## Homo sapiens LSM5 – U6 snRNA-associated Sm-like protein LSm5 [Q9Y4Y9]

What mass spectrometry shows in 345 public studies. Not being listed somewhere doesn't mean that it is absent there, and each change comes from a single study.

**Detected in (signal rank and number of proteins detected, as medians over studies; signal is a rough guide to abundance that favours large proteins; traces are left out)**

* germinal vesicle oocytes [#150 of 6000 (1 study)]
* 2-cell embryo [#170 of 6100 (1 study)]
* blastocyst [#190 of 5800 (1 study)]
* Flp-In 293 cells [#260 of 7700 (1 study)]
* HEK293 Flp-In cells [#300 of 8400 (1 study)]
* articular chondrocytes [#410 of 7200 (1 study)]
* MEG-01 cells [#490 of 7400 (1 study)]
* BEAS-2B cells [#290 of 2500 (1 study)]
* HSC-6 cells [#470 of 3200 (1 study)]
* SK-BR-3 cells [#610 of 4500 (2 studies, 330 to 900)]
* SK-MEL-239 cells [#650 of 4700 (1 study)]
* CD4+ T cells [#840 of 7700 (3 studies, 590 to 3100)]
* H1975 cells [#550 of 3000 (1 study)]
* teratoma [#600 of 3400 (1 study)]
* BE(2)-C cells [#610 of 3500 (1 study)]
* sputum [#590 of 2600 (1 study)]
* SK-OV-3 cells [#420 of 1300 (2 studies, 330 to 520)]
* A2780 cells [#830 of 5000 (2 studies, 670 to 1000)]
* H460 cells [#660 of 3000 (1 study)]
* BT-20 cells [#770 of 4000 (1 study)]
* frontal lobe [#680 of 3000 (1 study)]
* Huh7 xenograft tumor (Homo sapiens with Mus musculus) [#830 of 4400 (1 study)]
* skeletal muscle myotubes [#750 of 3600 (1 study)]
* PSN1 cells [#1200 of 8900 (1 study)]
* glioblastoma cells [#1100 of 6900 (2 studies, 960 to 1200)]
* SW1463 cells [#1300 of 8600 (1 study)]
* jejunal enteroids [#1100 of 6700 (1 study)]
* gingival fibroblasts (Homo sapiens with Human alphaherpesvirus 1) [#1100 of 5200 (1 study)]
* SCC-25 cells [#840 of 3300 (1 study)]
* jejunal mucosa [#1200 of 6400 (1 study)]
* HMEC-1 cells [#900 of 3300 (1 study)]
* DLD-1 cells [#1300 of 6600 (3 studies, 1100 to 4100)]
* jejunal enterocytes [#1300 of 6200 (1 study)]
* high-grade glioma [#1200 of 4600 (1 study)]
* bone marrow mesenchymal progenitor cells [#1000 of 3500 (1 study)]
* PANC-1 cells [#1400 of 6600 (3 studies, 680 to 2300)]
* HEK293T cells [#1400 of 6200 (19 studies, middle half 620 to 2300)]
* Jurkat cells [#1300 of 5000 (10 studies, middle half 900 to 1600)]
* ERα-CALUX cells [#1300 of 4700 (1 study)]
* CD8+ T cells [#940 of 2600 (1 study)]
* MIA PaCa-2 cells [#1300 of 5200 (4 studies, 970 to 2100)]
* A1847 cells [#1200 of 4400 (1 study)]
* H9 embryonic stem cells [#1300 of 4600 (1 study)]
* HEK293 cells [#1500 of 6000 (14 studies, middle half 800 to 1900)]
* coronary artery endothelial cells [#1300 of 4800 (1 study)]
* HCC1937 cells [#1200 of 4100 (1 study)]
* OE33 cells [#1200 of 3700 (1 study)]
* kidney organoids [#1200 of 3500 (1 study)]
* ChiPS4 cells [#1300 of 3900 (1 study)]
* THP-1 cells [#1300 of 4000 (5 studies, 240 to 2700)]
* MDA-MB-415 cells [#1300 of 4000 (1 study)]
* H4 cells [#1500 of 5100 (1 study)]
* H226 cells [#1200 of 3100 (1 study)]
* oral squamous cell carcinoma tissue [#900 of 1700 (1 study)]
* embryonic stem cells [#1900 of 7100 (2 studies, 120 to 3600)]
* Huh7 cells [#1900 of 7600 (5 studies, 1100 to 4900)]
* HCT116 cells [#1500 of 4500 (15 studies, middle half 1300 to 2700)]
* induced pluripotent stem cells [#2000 of 7700 (9 studies, middle half 1600 to 2300)]
* aortic smooth muscle cells [#1600 of 5300 (1 study)]
* OPM-2 cells [#2100 of 8100 (1 study)]
* NCI-H1650 cells [#1300 of 3300 (1 study)]
* Ramos cells [#1600 of 4500 (3 studies, 950 to 2900)]
* SK-N-BE(2)-C cells [#1600 of 4700 (1 study)]
* MDA-MB-436 cells [#960 of 1600 (1 study)]
* SKOV3-IP1 cells [#1900 of 6300 (1 study)]
* QH cells [#1400 of 3500 (1 study)]
* OCI cells [#1300 of 2900 (1 study)]
* dermal interstitial fluid [#870 of 1300 (1 study)]
* neural stem cell spheroids [#1200 of 2600 (1 study)]
* diffuse intrinsic pontine glioma cells [#1500 of 3800 (1 study)]
* HL-60 cells [#1500 of 3600 (2 studies, 1200 to 1700)]
* LP-1 cells [#2200 of 8100 (1 study)]
* BT-474 cells [#2200 of 8000 (2 studies, 1800 to 2600)]
* ovarian tumor [#2100 of 7300 (3 studies, 1600 to 4200)]
* esophagus [#1200 of 2100 (1 study)]
* HUVEC-CS cells [#2000 of 5900 (1 study)]
* MCF10A cells [#2100 of 6800 (4 studies, 1600 to 3300)]
* monocytes [#1500 of 3400 (2 studies, 1300 to 1800)]
* SUM159PT cells [#1900 of 5400 (2 studies, 1200 to 2600)]
* peripheral blood leukemia cells [#2000 of 5600 (3 studies, 1600 to 2200)]
* triple-negative breast cancer cells [#1300 of 2300 (1 study)]
* A375 cells [#2000 of 5700 (4 studies, 1500 to 3400)]
* CD34+ bone marrow cells [#1700 of 4100 (1 study)]
* colorectal tumor [#1800 of 4700 (2 studies, 1700 to 2000)]
* SUIT-2 cells [#1200 of 2100 (1 study)]
* peripheral blood AML blasts [#2000 of 5500 (1 study)]
* HMy2.C1R cells [#2400 of 7700 (1 study)]
* thymus [#1500 of 3100 (1 study)]
* MCF7 cells [#1800 of 4400 (8 studies, middle half 1300 to 2200)]
* MOLT-4 cells [#2000 of 5000 (1 study)]
* RCC4 cells [#2200 of 6300 (1 study)]
* SW620 cells [#2000 of 5200 (2 studies, 560 to 3500)]
* HMC3 cells [#2600 of 8100 (2 studies, 970 to 4200)]
* SK-N-SH cells [#1700 of 3300 (1 study)]
* HPAC cells [#1300 of 2000 (1 study)]
* A549-ACE2 cells (Homo sapiens with Severe acute respiratory syndrome coronavirus 2) [#2100 of 5200 (1 study)]
* A431 cells [#2300 of 6200 (2 studies, 810 to 3800)]
* skin mast cells [#1600 of 2900 (1 study)]
* HUVEC [#2800 of 8900 (2 studies, 2400 to 3100)]
* umbilical vein endothelial cells [#1900 of 4100 (4 studies, 1200 to 2900)]
* umbilical cord blood [#1400 of 2200 (1 study)]
* A549-ACE2 cells [#2100 of 5100 (1 study)]
* HT-29 cells [#2900 of 9100 (3 studies, 2700 to 4400)]
* induced neurons [#2500 of 6700 (2 studies, 1700 to 3300)]
* adipose-derived stem cells [#1700 of 3100 (1 study)]
* WM-266-4 cells [#1500 of 2500 (1 study)]
* fibroblasts [#2700 of 7600 (1 study)]
* intestinal epithelial cell monolayers [#2300 of 5500 (1 study)]
* iPS cells [#1900 of 3800 (4 studies, 1700 to 2500)]
* Expi293F cells [#1800 of 3400 (1 study)]
* HepG2 cells [#2400 of 6200 (9 studies, middle half 1500 to 3100)]
* KMS-34 cells [#2100 of 4700 (1 study)]
* U2OS cells [#2400 of 5900 (8 studies, middle half 1400 to 3300)]
* AML blasts [#2200 of 5000 (1 study)]
* conventional CD4+ T cells [#1700 of 3000 (1 study)]
* brain endothelial cells [#2900 of 8500 (1 study)]
* CD34+ hematopoietic stem/progenitor cells [#2600 of 7000 (1 study)]
* CD3+ T cells [#1800 of 3100 (1 study)]
* C3A cells [#1900 of 3400 (1 study)]
* liver endothelial cells [#2900 of 8400 (1 study)]
* left ventricle [#2300 of 5000 (3 studies, 1500 to 2700)]
* regulatory T cells [#1800 of 3100 (1 study)]
* cerebral organoids [#2600 of 6800 (3 studies, 1400 to 3500)]
* SH-SY5Y cells [#2800 of 7300 (6 studies, 150 to 5400)]
* enteroids [#2600 of 6300 (1 study)]
* AMO-1 cells [#2400 of 5300 (1 study)]
* DKFZ-BT40 cells [#2500 of 5600 (1 study)]
* hepatocyte spheroids [#1900 of 3400 (2 studies, 1800 to 2000)]
* A549 cells [#2900 of 7400 (7 studies, 2200 to 5500)]
* lung [#2200 of 4400 (4 studies, 1400 to 3100)]
* circulating osteoprogenitor cells [#1800 of 2900 (1 study)]
* SK-N-SH cells (Homo sapiens with West Nile virus) [#1900 of 3200 (1 study)]
* AsPC-1 cells [#2200 of 4000 (1 study)]
* A431/CCKBR cells [#2000 of 3500 (1 study)]
* RKO cells [#2600 of 5700 (2 studies, 1300 to 3900)]
* MRC-5 cells [#2100 of 3500 (1 study)]
* SK-N-SH cells (Homo sapiens with Japanese encephalitis virus) [#2000 of 3200 (1 study)]
* adipose tissue mast cells [#1900 of 3000 (1 study)]
* liver [#2400 of 4800 (4 studies, 2200 to 3000)]
* RPMI 8226 cells [#2500 of 4900 (1 study)]
* MDA-MB-231 cells [#2300 of 4100 (9 studies, middle half 1600 to 2600)]
* SGBS preadipocytes [#1800 of 2600 (1 study)]
* BJ-5ta cells [#2800 of 6400 (1 study)]
* cardiac endothelial cells [#3300 of 8400 (1 study)]
* OCI-AML2 cells [#1900 of 2700 (1 study)]
* colon organoids [#2500 of 4800 (2 studies, 550 to 4400)]
* kidney endothelial cells [#3300 of 8500 (1 study)]
* AC16 cells [#2900 of 6500 (2 studies, 2300 to 3500)]
* lentoid bodies [#3400 of 8700 (1 study)]
* EA.hy926 cells [#3200 of 7900 (2 studies, 2600 to 3900)]
* acute myeloid leukemia cells [#2400 of 4300 (1 study)]
* myoblasts [#2100 of 3400 (1 study)]
* SW480 cells [#3400 of 8500 (2 studies, 3100 to 3700)]
* U1 cells (Homo sapiens with Human immunodeficiency virus 1) [#3000 of 6400 (1 study)]
* U937 cells [#3000 of 6400 (1 study)]
* carotid atherosclerotic plaque [#2500 of 4400 (1 study)]
* neuroblastoma cells [#2300 of 3800 (1 study)]
* endothelial colony forming cells [#3400 of 8300 (1 study)]
* colorectal adenoma [#3000 of 6300 (2 studies, 2600 to 3300)]
* aortic endothelial cells [#3500 of 8600 (1 study)]
* blood outgrowth endothelial cells [#3500 of 8300 (1 study)]
* HepAD38 cells [#2500 of 4400 (1 study)]
* MM.1S cells [#2800 of 5400 (5 studies, 630 to 4400)]
* 2102Ep cells [#2200 of 3200 (1 study)]
* DKFZ-BT66 cells [#2900 of 5700 (1 study)]
* paraganglioma [#2300 of 3500 (1 study)]
* myoblasts (Homo sapiens with Zika virus) [#2300 of 3300 (1 study)]
* right atrium [#2900 of 5300 (1 study)]
* K562 cells [#3300 of 6900 (13 studies, middle half 2700 to 3800)]
* A673 cells [#3200 of 6300 (1 study)]
* NALM-6 cells [#3600 of 8100 (1 study)]
* hepatocytes [#2600 of 4100 (1 study)]
* lung tumor [#2900 of 5200 (2 studies, 2100 to 3700)]
* lung endothelial cells [#3700 of 8500 (1 study)]
* heart left ventricle [#3300 of 6800 (2 studies, 1300 to 5400)]
* iPSC-derived cardiomyocytes [#3200 of 6200 (3 studies, 2400 to 4000)]
* naive T cells [#3000 of 5400 (1 study)]
* honeycomb cyst airway [#2400 of 3500 (1 study)]
* synovial fibroblasts [#3200 of 6000 (1 study)]
* bile duct [#2800 of 4600 (1 study)]
* N/TERT keratinocytes [#2900 of 4700 (1 study)]
* cancer cell lines [#3500 of 6900 (2 studies, 3000 to 4100)]
* HBEC3-KT cells [#2900 of 4600 (1 study)]
* T-REx-293 cells [#4100 of 8900 (1 study)]
* left atrium [#3100 of 5300 (1 study)]
* myocardium [#3300 of 6000 (1 study)]
* 1BR3-hTERT cells [#3700 of 7400 (1 study)]
* cultured cancer cells [#4000 of 8300 (1 study)]
* granulosa cells [#3000 of 4600 (1 study)]
* NCI-H292 cells [#3500 of 6000 (1 study)]
* HT-1080 cells [#3600 of 6500 (2 studies, 1900 to 5300)]
* bone marrow mesenchymal stromal cells [#3400 of 5800 (1 study)]
* gastric cancer cell lines [#3900 of 7500 (1 study)]
* organotypic epidermis [#3700 of 6700 (1 study)]
* mesenchymal stem cells [#3700 of 6300 (1 study)]
* white matter [#3900 of 6900 (1 study)]
* JeKo-1 cells [#3500 of 5500 (1 study)]
* 22Rv1 cells [#3700 of 6000 (3 studies, 3400 to 3700)]
* A549 cells (Homo sapiens with Influenza A virus) [#3600 of 5600 (1 study)]
* iPSC-derived microglia [#3900 of 6500 (1 study)]
* pancreatic tumor [#4500 of 8200 (2 studies, 4100 to 4900)]
* kidney cortex [#3900 of 6200 (1 study)]
* N/TERT-1 keratinocytes [#4200 of 6900 (1 study)]
* retinal pigment epithelium [#4300 of 7100 (1 study)]
* 293T cells [#4500 of 7600 (1 study)]
* 293T cells (Homo sapiens with Severe acute respiratory syndrome coronavirus 2) [#4600 of 7600 (1 study)]
* skin tumor [#4400 of 6500 (1 study)]
* OCI-Ly1 cells [#4900 of 7900 (1 study)]
* Huh7 cells (Homo sapiens with Severe acute respiratory syndrome coronavirus 2) [#4800 of 7600 (1 study)]
* BT-549 cells [#4800 of 7500 (1 study)]
* SaOS-2 cells [#4600 of 7000 (1 study)]
* colon goblet cells [#4700 of 6800 (1 study)]
* iPSC-derived neural cells [#5500 of 8300 (1 study)]
* SNU-C5 cells (Homo sapiens with Escherichia coli) [#6100 of 9100 (1 study)]

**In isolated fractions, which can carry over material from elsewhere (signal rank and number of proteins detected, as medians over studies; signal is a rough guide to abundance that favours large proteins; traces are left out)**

* MDA-MB-231 cells, membranes [#200 of 4300 (1 study)]
* MDA-MB-231 cells, nucleus [#310 of 4600 (1 study)]
* HEK293 cells, nucleoplasm [#500 of 4000 (1 study)]
* HEK293 cells, Sarkosyl-soluble fraction [#460 of 3300 (1 study)]
* NB-EBC1 cells, plasma membrane [#650 of 5000 (1 study)]
* U937 cells, culture medium [#540 of 2100 (1 study)]
* HD-MB03 cells, nucleus [#580 of 2200 (1 study)]
* MDA-MB-231 cells, cytosol [#830 of 4200 (1 study)]
* iPSC-derived motor neurons, synaptosomes [#740 of 3300 (1 study)]
* IMR-5 cells, plasma membrane [#860 of 4500 (1 study)]
* NLF cells, plasma membrane [#860 of 4300 (1 study)]
* Jurkat cells, extracellular vesicles [#940 of 4600 (1 study)]
* NBL-S cells, plasma membrane [#1000 of 4800 (1 study)]
* NGP cells, plasma membrane [#1100 of 5500 (1 study)]
* SH-SY5Y cells, plasma membrane [#1100 of 4600 (1 study)]
* neuroblastoma xenograft, plasma membrane [#1100 of 4400 (1 study)]
* HCT116 cells, cytoplasm [#960 of 3200 (1 study)]
* SK-N-BE(2)-C cells, plasma membrane [#1200 of 4900 (1 study)]
* HEK293F cells, nucleus [#1500 of 5100 (1 study)]

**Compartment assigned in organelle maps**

* nucleosol [MCF7 cells]
* p-body (UniProt gives nucleus) [HEK293 cells]

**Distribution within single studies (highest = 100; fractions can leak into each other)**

* haematopoietic and lymphoid cancer cell lines 100, autonomic ganglia cancer cell lines 50, bone cancer cell lines 45, prostate cancer cell lines 45, down to thyroid cancer cells 17
* Hep3B cells 100, PH5CH hepatocytes 74, SNU-387 cells 57, HLE cells 35, down to PLC/PRF/5 cells 4
* colorectal cancer cell lines culture medium 100, lung cancer cell lines culture medium 95, pancreatic cancer cell lines culture medium 87, cancer-associated fibroblasts culture medium 52
* PH5CM-LTb1 cells 100, Hep3B cells 80, PH5CH-LTm cells 74, PH5CH cells 58, down to PLC/PRF/5 cells 4

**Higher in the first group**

* human 22Rv1 prostate cancer cells expressing CRISPRi; PTGES3 CRISPRi knockdown vs control sgRNA: 2.7-fold (n=3)
* chromatin fraction of human BLaER1 cells; 24 h after induction vs uninduced, both DMSO vehicle: 1.5-fold (n=3)
* human Calu-3 cells; SARS-CoV-2 infection (24 h) vs mock: 1.6-fold (n=3)
* human cerebral organoids derived from stem cells; day 25 vs day 0 of differentiation: 1.5-fold (n=4)
* human cerebral organoids derived from stem cells; day 43 vs day 0 of differentiation: 1.4-fold (n=4)
* small extracellular vesicles from the supernatant of human iPSC-derived astrocytes; JC polyomavirus infection (day 21) vs mock infection: 1.6-fold (n=4)
* iPSC-derived kidney organoids at day 25 of differentiation; hypoxia (1% O2, 48 h) then 5-day normoxic recovery vs normoxia at day 25: 1.8-fold (n=4)
* human LM3 hepatocellular carcinoma cells; MALAT1 knockdown vs negative control: quantified only in MALAT1 knockdown (n=3)
* human MOLM-14 acute myeloid leukemia cells; 100 nM crenolanib vs DMSO control: 1.3-fold (n=3)
* chromatin fraction of human U2OS cells; H2O2 (60 min) vs untreated: 2.9-fold (n=4)
* human WPMY-1 prostate stromal cells; miR-141 overexpression vs scrambled control: quantified only in miR-141 overexpression (n=3)

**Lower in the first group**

* adipocytes differentiated in culture from stromal vascular fraction cells of human subcutaneous adipose tissue; rosiglitazone vs solvent control: 2.7-fold (n=7)
* human gingival fibroblasts cultured in vitro; HSV-1 infection 36 h vs 0 h: 2-fold (n=3)
* human gingival fibroblasts cultured in vitro; HSV-1 infection 48 h vs 0 h: 2.8-fold (n=3)
* human gingival fibroblasts cultured in vitro; HSV-1 infection 72 h vs 0 h: 2.4-fold (n=3)
* human HAP1 wild-type cells; IFNγ vs untreated: 3.4-fold (n=3)
* human HCC827 lung adenocarcinoma cells; gefitinib-resistant HCC827/GR vs parental HCC827: 3.7-fold (n=3)
* human HCT116 colorectal cancer cells; CSC-enriched spheroids in serum-free 3D culture vs adherent parental cells in serum-containing medium: 1.5-fold (n=3)
* human HEK293T cells; ATP5PD knockout vs wild type: 2-fold (n=3)
* human HEK293T cells; MG132 vs DMSO in complete medium: 2.2-fold (n=4)
* human HEK293T cells; MG132 vs DMSO in cysteine-free medium: 2-fold (n=4)
* day-12 induced neurons derived from human H9 embryonic stem cells; ATG12 knockout vs wild type: 1.8-fold (n=3)
* human iPSC-derived cells carrying doxycycline-inducible NGN2, cultured feeder-free; day 14 of neuronal induction vs undifferentiated iPSCs: 1.8-fold (n=3)
* human Ff-I01 iPSCs differentiated into hepatocyte-like cells in 2D culture; day 11 of differentiation vs day 0 iPSCs: 1.3-fold (n=3)
* human Ff-I01 iPSCs differentiated into hepatocyte-like cells in 2D culture; day 13 of differentiation vs day 0 iPSCs: 1.7-fold (n=3)
* human Ff-I01 iPSCs differentiated into hepatocyte-like cells in 2D culture; day 17 of differentiation vs day 0 iPSCs: 2.1-fold (n=2)
* human Ff-I01 iPSCs differentiated into hepatocyte-like cells in 2D culture; day 21 of differentiation vs day 0 iPSCs: 2.3-fold (n=3)
* human LNCaP cells grown in charcoal-stripped serum medium; 10 nM R1881 vs ethanol vehicle: 2-fold (n=3)
* human MDA-MB-231 breast cancer cells; palbociclib (7 days) vs DMSO, in serum-containing medium: 1.5-fold (n=2)
* human MDA-MB-231 breast cancer cells; palbociclib (7 days) vs DMSO, serum-free medium for the last 24 h: 1.3-fold (n=3)
* human NCI-H1944 lung adenocarcinoma cells; IFN-γ (48 h) vs no IFN-γ, both with negative control siRNA: 1.7-fold (n=3)
* human ReNcell neural stem cells differentiated into neurons; day 18 vs day 0 of neuronal induction, 2D culture: 1.3-fold (n=2)
* human ReNcell neural stem cells differentiated into neurons; day 8 vs day 0 of neuronal induction, 3D culture: 1.4-fold (n=2)
* human ReNcell neural stem cells differentiated into neurons; day 18 vs day 0 of neuronal induction, 3D culture: 2.1-fold (n=2)
* human SH-SY5Y neuroblastoma cells; differentiated vs undifferentiated, wild type: 4.8-fold (n=3)
* human SH-SY5Y neuroblastoma cells infected with Trypanosoma cruzi; ST8Sia2 siRNA silencing vs transfection reagent alone, both infected with T. cruzi: 2.8-fold (n=3)
* human SUM159 breast cancer cells; MZ1-resistant vs parental: 1.9-fold (n=4)
* human THP-1 cells; Semliki Forest virus infection vs mock: 2.5-fold (n=4)
* culture supernatant of human U937 cells; IDN-6556 added to TNF plus Smac mimetic (7 h): 2.2-fold (n=4)

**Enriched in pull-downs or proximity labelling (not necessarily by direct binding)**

* His-PARP10 pull-downs from human HCT116 cell lysate; PARP10 pull-down vs control pull-down: quantified only in PARP10 (n=4)
* anti-GFP pull-downs from human HEK293T cells transiently expressing GFP-fusion proteins; GFP-TRIB2 pull-down vs GFP alone: 3.4-fold (n=3)

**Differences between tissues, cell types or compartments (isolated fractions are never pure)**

* Homo sapiens culture medium; CAF secretome vs colorectal cancer cell secretome: 1.7-fold lower (n=9)
* Homo sapiens HEK293F cells; nuclear fraction vs cytoplasmic fraction: 2-fold higher (n=4)
* Homo sapiens; HepG2 cells vs PH5CH hepatocytes: 4.7-fold lower (n=3)
* Homo sapiens; hiPS cells vs HEK293 cells, both carrying inducible KRAB-dCas9: 5.8-fold higher (n=3)
* human neural stem cells; nucleus vs whole cell input: 1.8-fold higher (n=4)
* Homo sapiens; SCC-25 cells vs HSC-6 cells: 1.8-fold lower (n=3)